== Chromatin-associated partners of re-expressed Morc3 in mouse embryonic stem cells ==

Morc3 is a SUMOylated GHKL ATPase that helps silence endogenous retroviruses in mouse embryonic stem cells. Morc3 knockout cells re-expressing wild-type Morc3-3xFLAG were crosslinked, and Morc3 was immunoprecipitated from sheared chromatin with an anti-FLAG antibody. Untagged wild-type cells processed in parallel give the background.

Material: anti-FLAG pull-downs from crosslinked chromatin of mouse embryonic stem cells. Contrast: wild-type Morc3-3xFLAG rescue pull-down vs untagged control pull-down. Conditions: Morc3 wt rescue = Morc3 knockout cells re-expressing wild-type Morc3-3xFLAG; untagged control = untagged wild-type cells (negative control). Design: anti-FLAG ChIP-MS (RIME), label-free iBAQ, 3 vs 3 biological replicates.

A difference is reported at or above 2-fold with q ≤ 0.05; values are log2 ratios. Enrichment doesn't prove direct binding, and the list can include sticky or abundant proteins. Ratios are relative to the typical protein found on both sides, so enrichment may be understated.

Of 170 proteins compared, 86 were enriched.

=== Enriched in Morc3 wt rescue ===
gene	protein	log2_ratio	consistent_replicates	q
Morc3	MORC family CW-type zinc finger protein 3	+8.8	3/3	3e-05
Trim28	Transcription intermediary factor 1-beta	+5.9	3/3	0.0002
Hnrnpm	Heterogeneous nuclear ribonucleoprotein M	+5.1	3/3	0.0006
Hnrnpf	Heterogeneous nuclear ribonucleoprotein F	+3.7	3/3	0.002
Supt16h	FACT complex subunit SPT16	+3.5	3/3	0.005
Ddx5	Probable ATP-dependent RNA helicase DDX5	+3.4	3/3	0.02
Npm1	Nucleophosmin	+3.1	3/3	0.006
Tkt	Transketolase	+2.9	3/3	0.02
Ppia	Peptidyl-prolyl cis-trans isomerase A	+2.6	3/3	0.01
Ywhaq	14-3-3 protein theta	+2.1	3/3	0.02
Fubp1	Far upstream element-binding protein 1	+1.7	3/3	0.02
Hnrnpc	Heterogeneous nuclear ribonucleoproteins C1/C2	+1.6	3/3	0.04
Ran	GTP-binding nuclear protein Ran	+1.6	3/3	0.03
Cct2	T-complex protein 1 subunit beta	+1.5	3/3	0.03
Uba52/Rps27a/Ubb/…	Ubiquitin-ribosomal protein eL40 fusion protein	+1.4	3/3	0.02
Ppp1ca/Ppp1cb	Serine/threonine-protein phosphatase PP1-alpha catalytic subunit	+1.3	3/3	0.02
Hnrnpu	Heterogeneous nuclear ribonucleoprotein U	+1.3	3/3	0.03
Ddx39b	Spliceosome RNA helicase Ddx39b	+1.0	3/3	0.05

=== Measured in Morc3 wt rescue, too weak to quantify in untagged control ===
gene	description	replicates_detected
Sumo2/Sumo3	Small ubiquitin-related modifier 2	3/3
Utf1	Undifferentiated embryonic cell transcription factor 1	3/3
Dpy30	Protein dpy-30 homolog	3/3
Pfdn1	Prefoldin subunit 1	3/3
Prpf19	Pre-mRNA-processing factor 19	3/3
Rbbp7	Histone-binding protein RBBP7	3/3
Ctcf	Transcriptional repressor CTCF	3/3
Mnat1	CDK-activating kinase assembly factor MAT1	3/3
Mbd3	Methyl-CpG-binding domain protein 3	3/3
Zfp57	Zinc finger protein 57	3/3
Hat1	Histone acetyltransferase type B catalytic subunit	3/3
Lsm3	U6 snRNA-associated Sm-like protein LSm3	3/3
Nudcd2	NudC domain-containing protein 2	3/3
Ssrp1	FACT complex subunit SSRP1	3/3
Znf219	Zinc finger protein 219	3/3
Slx9	Ribosome biogenesis protein SLX9 homolog	3/3
Csnk2a1	Casein kinase II subunit alpha	3/3
Hnrnpab	Heterogeneous nuclear ribonucleoprotein A/B	3/3
Pabpn1	Polyadenylate-binding protein 2	3/3
Ubxn1	UBX domain-containing protein 1	3/3
Lsm5	U6 snRNA-associated Sm-like protein LSm5	3/3
Polr1c	DNA-directed RNA polymerases I and III subunit RPAC1	3/3
Ppp1r8	Nuclear inhibitor of protein phosphatase 1	3/3
Luc7l	Putative RNA-binding protein Luc7-like 1	3/3
Dis3	Exosome complex exonuclease RRP44	3/3
Hmgb2	High mobility group protein B2	3/3
Csrp1	Cysteine and glycine-rich protein 1	3/3
Znf281	Zinc finger protein 281	3/3
Anp32e	Acidic leucine-rich nuclear phosphoprotein 32 family member E	3/3
Tpx2	Targeting protein for Xklp2	3/3
Trmt112	Multifunctional methyltransferase subunit TRM112-like protein	3/3
Polr2c	DNA-directed RNA polymerase II subunit RPB3	3/3
Rcor2	REST corepressor 2	3/3
Ube2m	NEDD8-conjugating enzyme Ubc12	3/3
Cfdp1	Craniofacial development protein 1	3/3
Septin2	Septin-2	3/3
Cbx5	Chromobox protein homolog 5	3/3
Gtf2e2	General transcription factor IIE subunit 2	3/3
Nfatc2ip	NFATC2-interacting protein	3/3
Ruvbl2	RuvB-like 2	3/3
Ogt	UDP-N-acetylglucosamine--peptide N-acetylglucosaminyltransferase 110 kDa subunit	3/3
Cdc73	Parafibromin	3/3
Gmps	GMP synthase [glutamine-hydrolyzing]	3/3
Hells	Lymphocyte-specific helicase	3/3
Adss2	Adenylosuccinate synthetase isozyme 2	3/3
Ik	Protein Red	3/3
Stmn1	Stathmin	3/3
Chd4	Chromodomain-helicase-DNA-binding protein 4	3/3
Crip2	Cysteine-rich protein 2	3/3
Sub1	Activated RNA polymerase II transcriptional coactivator p15	3/3
Resf1	Retroelement silencing factor 1	3/3
Gtf2f2	General transcription factor IIF subunit 2	3/3
Gatad2a	Transcriptional repressor p66 alpha	3/3
Ssb	Lupus La protein homolog	3/3
Dppa4	Developmental pluripotency-associated protein 4	3/3
Sfpq	Splicing factor, proline- and glutamine-rich	3/3
Dnmt3l	DNA (cytosine-5)-methyltransferase 3-like	3/3
Smarce1	SWI/SNF-related matrix-associated actin-dependent regulator of chromatin subfamily E member 1	3/3
Rpa1	Replication protein A 70 kDa DNA-binding subunit	3/3
Tardbp	TAR DNA-binding protein 43	3/3
Numa1	Nuclear mitotic apparatus protein 1	3/3
Supt5h	Transcription elongation factor SPT5	3/3
Tsen34	tRNA-splicing endonuclease subunit Sen34	3/3
Brd2	Bromodomain-containing protein 2	3/3
Ppm1g	Protein phosphatase 1G	3/3
Uhrf1	E3 ubiquitin-protein ligase UHRF1	3/3
Cdc5l	Cell division cycle 5-like protein	3/3
Trim24	Transcription intermediary factor 1-alpha	3/3

Trim28 is the most strongly enriched partner after Morc3 itself, and the KRAB zinc-finger protein Zfp57, which recruits Trim28 to imprinted loci, was detected only with the bait. The pluripotency factor Utf1, Ctcf and Mbd3 were likewise detected only in the Morc3 pull-downs. Some abundant cytoplasmic proteins such as Ppia, Tkt and Ywhaq show modest enrichment and are more likely nonspecific carryover than true partners.